## Phosphatidylinositol species in mouse NIH-3T3 fibroblasts after 48 h of thapsigargin versus DMSO vehicle

Mouse NIH-3T3 fibroblasts were exposed to 2 µM thapsigargin or DMSO vehicle for 48 hours, and their phosphatidylinositol (PI) species were profiled by targeted LC-MS/MS. Thapsigargin blocks the ER calcium pump SERCA, depleting ER calcium and triggering ER stress, the unfolded protein response and eventually apoptosis. The study asks how the fatty acid make-up of PI shifts during stress-induced cell death, with a focus on monounsaturated species made through stearoyl-CoA desaturase 1 (SCD1), such as PI(18:1/18:1). Floating dead cells were removed, so the material is mainly attached, viable or early apoptotic cells.

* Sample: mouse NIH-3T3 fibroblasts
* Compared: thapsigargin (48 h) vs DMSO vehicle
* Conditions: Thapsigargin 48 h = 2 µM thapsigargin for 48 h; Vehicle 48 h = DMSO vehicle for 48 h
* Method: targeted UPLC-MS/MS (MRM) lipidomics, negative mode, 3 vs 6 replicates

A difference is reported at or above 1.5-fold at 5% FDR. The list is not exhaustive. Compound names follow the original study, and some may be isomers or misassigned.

Of 12 compounds tested, 2 were higher and 3 lower in “Thapsigargin 48 h” than in “Vehicle 48 h”.

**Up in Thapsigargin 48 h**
metabolite	factor	q
PI 18:0_22:5	2.7x	0.0006
PI 18:0_20:3	2.3x	0.0002

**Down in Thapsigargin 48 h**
molecule	factor	q
PI 16:1_18:1	2.2x	0.001
PI 18:1_20:5	1.8x	0.005
PI 18:1_20:4	1.6x	0.0002

Stearate-containing PI species with polyunsaturated chains, PI 18:0_22:5 and PI 18:0_20:3, rise, while species carrying the monounsaturated 18:1 or 16:1 chains, such as PI 16:1_18:1 and PI 18:1_20:4, fall. This points to a shift away from monounsaturated toward polyunsaturated acyl chains within the PI pool. The values are relative proportions within the PI class, so a rise in one species partly mirrors falls in others.